== Gallus gallus ACSBG2 (Long-chain-fatty-acid--CoA ligase ACSBG2) ==

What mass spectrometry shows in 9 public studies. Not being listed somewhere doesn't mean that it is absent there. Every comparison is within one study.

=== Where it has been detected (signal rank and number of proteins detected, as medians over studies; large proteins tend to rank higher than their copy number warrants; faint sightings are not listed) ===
DT40 cells — #750 of 5100 (2 studies, 430 to 1100)
liver — #1200 of 5300 (1 study)
embryonic fibroblasts — #1300 of 2300 (1 study)
midbrain — #2900 of 5800 (1 study)
bursa of Fabricius (Gallus gallus with Reticuloendotheliosis virus) — #2900 of 5600 (1 study)
chondrogenic micromass culture — #3300 of 5900 (1 study)
brain — #4100 of 6300 (1 study)

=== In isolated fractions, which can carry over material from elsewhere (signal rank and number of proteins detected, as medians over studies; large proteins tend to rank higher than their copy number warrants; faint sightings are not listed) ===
DT40 cells, chromatin — #880 of 4200 (1 study)

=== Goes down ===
day 15 vs day 1 of chondrogenic culture — chondrogenic micromass cultures from chicken embryonic limb bud chondroprogenitor cells — 2-fold (n=3)
day 6 vs day 1 of chondrogenic culture — chondrogenic micromass cultures from chicken embryonic limb bud chondroprogenitor cells — 2-fold (n=3)

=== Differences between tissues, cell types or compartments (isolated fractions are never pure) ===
migrasomes (collagen) vs cell body — Gallus gallus embryo cells — 1.6-fold lower (n=3)
migrasomes (trypsin) vs cell body — Gallus gallus embryo cells — 1.7-fold lower (n=2)